== Midostaurin and the salt-extracted fraction of mouse Ba/F3 cells expressing FLT3-ITD in the juxtamembrane domain [1-131 of 263] ==

Ba/F3 mouse pro-B cells were engineered to express FLT3 with an internal tandem duplication in the juxtamembrane domain, a variant that responds well to FLT3 inhibitors. The cells were treated with 100 nM midostaurin for 24 h or left untreated. Midostaurin is a multikinase inhibitor that blocks FLT3 signalling. After digitonin had removed the cytosol, a salt extraction produced this second fraction, so differences can reflect both changes in protein amount and movement between compartments.

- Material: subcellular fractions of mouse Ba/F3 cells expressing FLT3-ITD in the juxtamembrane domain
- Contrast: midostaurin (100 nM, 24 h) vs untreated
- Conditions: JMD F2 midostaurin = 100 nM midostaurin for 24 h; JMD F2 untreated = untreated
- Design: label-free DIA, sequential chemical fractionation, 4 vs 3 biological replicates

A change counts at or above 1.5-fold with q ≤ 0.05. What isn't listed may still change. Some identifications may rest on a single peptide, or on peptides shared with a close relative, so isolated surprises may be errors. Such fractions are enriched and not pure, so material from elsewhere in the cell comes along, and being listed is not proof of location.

Of 5422 proteins tested, 73 were higher and 190 lower in “JMD F2 midostaurin” than in “JMD F2 untreated”.

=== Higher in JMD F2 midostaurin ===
- WD repeat-containing protein 46 (Wdr46)  17-fold, 4/4 agree
- Hist4h4  9.3-fold, 4/4 agree
- H2afy  8.2-fold, 4/4 agree
- Cystatin-F (Cst7)  6.1-fold, 3/3 agree
- Glutathione peroxidase 1 (Gpx1)  5.8-fold, 4/4 agree
- HMG box-containing protein 1 (Hbp1)  5.6-fold, 4/4 agree
- Programmed cell death protein 4 (Pdcd4)  5.3-fold, 4/4 agree
- Death-associated protein 1 (Dap)  5.2-fold, 4/4 agree
- Hist1h1d  5.2-fold, 4/4 agree
- Lysozyme C-2 (Lyz2)  4.8-fold, 3/3 agree
- ATP synthase F(0) complex subunit g, mitochondrial (Atp5mg)  3.8-fold, 3/3 agree
- Myeloperoxidase (Mpo)  3.6-fold, 3/3 agree
- Transcription elongation factor A protein 2 (Tcea2)  3.6-fold, 3/3 agree
- Serine protease 57 (Prss57)  3.2-fold, 3/3 agree
- Tetraspanin-8 (Tspan8)  3.1-fold, 4/4 agree
- FYVE, RhoGEF and PH domain-containing protein 3 (Fgd3)  3-fold, 4/4 agree
- SLIT-ROBO Rho GTPase-activating protein 2 (Srgap2)  2.9-fold, 4/4 agree
- Ribosomal protein S6 kinase alpha-5 (Rps6ka5)  2.9-fold, 4/4 agree
- Zfp362  2.7-fold, 4/4 agree
- Serine/threonine-protein kinase VRK3 (Vrk3)  2.6-fold, 4/4 agree
- PHD finger protein 14 (Phf14)  2.6-fold, 4/4 agree
- Deoxynucleoside triphosphate triphosphohydrolase SAMHD1 (Samhd1)  2.6-fold, 4/4 agree
- ATP synthase F(1) complex subunit delta, mitochondrial (Atp5f1d)  2.6-fold, 3/3 agree
- SLAM family member 5 (Cd84)  2.5-fold, 4/4 agree
- HCLS1-binding protein 3 (Hs1bp3)  2.5-fold, 4/4 agree
- (Lyso)-N-acylphosphatidylethanolamine lipase (Abhd4)  2.5-fold, 4/4 agree
- Acetyl-coenzyme A synthetase, cytoplasmic (Acss2)  2.5-fold, 4/4 agree
- Copine-2 (Cpne2)  2.4-fold, 4/4 agree
- Guanine deaminase (Gda)  2.4-fold, 4/4 agree
- GATA zinc finger domain-containing protein 1 (Gatad1)  2.3-fold, 4/4 agree
- Protein-glutamine gamma-glutamyltransferase 2 (Tgm2)  2.3-fold, 4/4 agree
- Pleckstrin homology domain-containing family O member 2 (Plekho2)  2.3-fold, 4/4 agree
- Band 4.1-like protein 2 (Epb41l2)  2.3-fold, 4/4 agree
- Threonine aspartase 1 (Tasp1)  2.2-fold, 4/4 agree
- E3 ubiquitin-protein ligase UHRF2 (Uhrf2)  2.2-fold, 4/4 agree
- Dual specificity tyrosine-phosphorylation-regulated kinase 1A (Dyrk1a)  2.2-fold, 4/4 agree
- 55 kDa erythrocyte membrane protein (Mpp1)  2.1-fold, 4/4 agree
- SH3 domain-containing kinase-binding protein 1 (Sh3kbp1)  2.1-fold, 4/4 agree
- 3110082I17Rik  2.1-fold, 4/4 agree
- Peflin (Pef1)  2.1-fold, 4/4 agree
- DDB1- and CUL4-associated factor 8 (Dcaf8)  2.1-fold, 4/4 agree
- Protein 4.1 (Epb41)  2-fold, 4/4 agree
- High mobility group protein 20A (Hmg20a)  2-fold, 4/4 agree
- Probable ATP-dependent RNA helicase DDX17 (Ddx17)  2-fold, 4/4 agree
- N-acylneuraminate cytidylyltransferase (Cmas)  2-fold, 4/4 agree
- Ribosome biogenesis regulatory protein homolog (Rrs1)  2-fold, 4/4 agree
- Pro-interleukin-16 (Il16)  2-fold, 4/4 agree
- RIKEN cDNA A430005L14 gene (A430005L14Rik)  1.9-fold, 4/4 agree
- UDP-N-acetylhexosamine pyrophosphorylase-like protein 1 (Uap1l1)  1.9-fold, 4/4 agree
- Protein PAXX (Paxx)  1.9-fold, 4/4 agree
- Upstream stimulatory factor 1 (Usf1)  1.9-fold, 4/4 agree
- Protein MTSS 1 (Mtss1)  1.9-fold, 4/4 agree
- Methionine adenosyltransferase 2 subunit beta (Mat2b)  1.9-fold, 4/4 agree
- m7GpppX diphosphatase (Dcps)  1.9-fold, 4/4 agree
- Ribosome production factor 2 homolog (Rpf2)  1.8-fold, 4/4 agree
- Alpha-adducin (Add1)  1.8-fold, 4/4 agree

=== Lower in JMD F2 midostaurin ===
- Properdin (Cfp)  13-fold, 3/3 agree
- DNA repair protein RAD51 homolog 1 (Rad51)  10-fold, 4/4 agree
- Insulin-like growth factor-binding protein 4 (Igfbp4)  8.8-fold, 3/3 agree
- Zinc finger protein RFP (Trim27)  7.9-fold, 2/2 agree
- Acyl-CoA 6-desaturase (Fads2)  7.1-fold, 4/4 agree
- PCNA-associated factor (Pclaf)  6.3-fold, 4/4 agree
- Ubiquitin-conjugating enzyme E2 S (Ube2s)  6.3-fold, 4/4 agree
- Osteopontin (Spp1)  6-fold, 4/4 agree
- Ubiquitin carboxyl-terminal hydrolase 1 (Usp1)  5.9-fold, 4/4 agree
- Denticleless protein homolog (Dtl)  5.8-fold, 4/4 agree
- Origin recognition complex subunit 6 (Orc6)  5.8-fold, 4/4 agree
- Protein downstream neighbor of Son (Donson)  5.7-fold, 3/3 agree
- F-box only protein 5 (Fbxo5)  5.7-fold, 3/3 agree
- Nuclear factor interleukin-3-regulated protein (Nfil3)  5.6-fold, 4/4 agree
- Importin subunit alpha-1 (Kpna2)  5.3-fold, 4/4 agree
- Serine/threonine-protein kinase Chk1 (Chek1)  5.1-fold, 4/4 agree
- Cyclin-A2 (Ccna2)  4.7-fold, 4/4 agree
- DNA replication ATP-dependent helicase/nuclease DNA2 (Dna2)  4.7-fold, 4/4 agree
- E3 ubiquitin-protein ligase UHRF1 (Uhrf1)  4.7-fold, 4/4 agree
- Proliferating cell nuclear antigen (Pcna)  4.2-fold, 4/4 agree
- Cell division control protein 45 homolog (Cdc45)  4.1-fold, 4/4 agree
- Myb-related protein B (Mybl2)  4.1-fold, 3/3 agree
- Aurora kinase A (Aurka)  3.9-fold, 4/4 agree
- Coiled-coil-helix-coiled-coil-helix domain-containing protein 2 (Chchd2)  3.9-fold, 4/4 agree
- Cyclin-dependent kinases regulatory subunit 2 (Cks2)  3.8-fold, 4/4 agree
- Ribonucleoside-diphosphate reductase large subunit (Rrm1)  3.8-fold, 4/4 agree
- DNA polymerase epsilon catalytic subunit A (Pole)  3.6-fold, 4/4 agree
- Mitotic checkpoint serine/threonine-protein kinase BUB1 (Bub1)  3.6-fold, 2/2 agree
- Forkhead box protein P4 (Foxp4)  3.5-fold, 4/4 agree
- Breast cancer type 1 susceptibility protein homolog (Brca1)  3.5-fold, 4/4 agree
- E3 ubiquitin-protein ligase RNF4 (Rnf4)  3.4-fold, 4/4 agree
- Anillin (Anln)  3.4-fold, 4/4 agree
- tRNA dimethylallyltransferase (Trit1)  3.3-fold, 4/4 agree
- Bcl-2-like protein 1 (Bcl2l1)  3.3-fold, 4/4 agree
- Mdm2-binding protein (Mtbp)  3.3-fold, 4/4 agree
- Aurora kinase B (Aurkb)  3.2-fold, 4/4 agree
- DNA polymerase epsilon subunit 2 (Pole2)  3.2-fold, 4/4 agree
- MIF4G domain-containing protein (Mif4gd)  3.1-fold, 4/4 agree
- WD repeat and HMG-box DNA-binding protein 1 (Wdhd1)  3.1-fold, 4/4 agree
- Probable RNA-binding protein EIF1AD (Eif1ad)  3.1-fold, 4/4 agree
- E3 ubiquitin-protein ligase RNF138 (Rnf138)  3.1-fold, 3/3 agree
- DNA repair and recombination protein RAD54-like (Rad54l)  3.1-fold, 4/4 agree
- Lymphocyte-specific helicase (Hells)  3-fold, 4/4 agree
- Pms1  3-fold, 4/4 agree
- Retinoic acid receptor alpha (Rara)  3-fold, 3/3 agree
- Cyclin-dependent kinase 2 (Cdk2)  3-fold, 4/4 agree
- BRCA1-associated RING domain protein 1 (Bard1)  2.9-fold, 4/4 agree
- Protein diaphanous homolog 3 (Diaph3)  2.9-fold, 4/4 agree
- G2/mitotic-specific cyclin-B1 (Ccnb1)  2.9-fold, 4/4 agree
- Serine/threonine-protein kinase PLK1 (Plk1)  2.9-fold, 4/4 agree
- Eukaryotic translation initiation factor 4 gamma 1 (Eif4g1)  2.9-fold, 4/4 agree
- DNA topoisomerase 2-alpha (Top2a)  2.8-fold, 4/4 agree
- Kinesin-like protein KIF22 (Kif22)  2.8-fold, 4/4 agree
- Kinesin-like protein KIF20B (Kif20b)  2.8-fold, 4/4 agree
- Zfp217  2.8-fold, 4/4 agree
- Homeobox protein Rhox5 (Rhox5)  2.8-fold, 4/4 agree

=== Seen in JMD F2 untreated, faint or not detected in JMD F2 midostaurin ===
- Serine/threonine-protein kinase Nek6 (Nek6)  3/3 replicates
- Peroxisome proliferator-activated receptor gamma coactivator-related protein 1 (Pprc1)  3/3 replicates
- Lysophosphatidylserine lipase ABHD12 (Abhd12)  3/3 replicates
- DNA polymerase nu (Poln)  3/3 replicates
- LisH domain-containing protein ARMC9 (Armc9)  3/3 replicates
- Interleukin-2 receptor subunit alpha (Il2ra)  3/3 replicates
- Fidgetin-like protein 1 (Fignl1)  3/3 replicates
- Low-density lipoprotein receptor-related protein 12 (Lrp12)  3/3 replicates
- Uracil-DNA glycosylase (Ung)  3/3 replicates
- E3 ubiquitin-protein ligase RNF181 (Rnf181)  3/3 replicates
- Friend virus susceptibility protein 1 (Fv1)  3/3 replicates
- Thymidine kinase, cytosolic (Tk1)  3/3 replicates
- Mesoderm induction early response protein 3 (Mier3)  3/3 replicates
- Three-prime repair exonuclease 1 (Trex1)  3/3 replicates
- Hormone-sensitive lipase (Lipe)  3/3 replicates
- Kelch domain-containing protein 10 (Klhdc10)  3/3 replicates
- Cyclin-dependent kinase inhibitor 1 (Cdkn1a)  3/3 replicates
- Kelch-like protein 22 (Klhl22)  3/3 replicates
- PRELI domain-containing protein 1, mitochondrial (Prelid1)  3/3 replicates

Many proteins fall with treatment that drive DNA replication and mitosis, including Pcna, cyclin A2, Chk1, Cdc45, Uhrf1, Aurora A, Foxm1, B-Myb and Rad51, consistent with proliferation arrest when FLT3 signalling is blocked. Nfil3, a cytokine-induced transcription factor, is also lower. Myeloperoxidase, lysozyme C-2 and Prss57 rise, together with the tumour suppressor Pdcd4.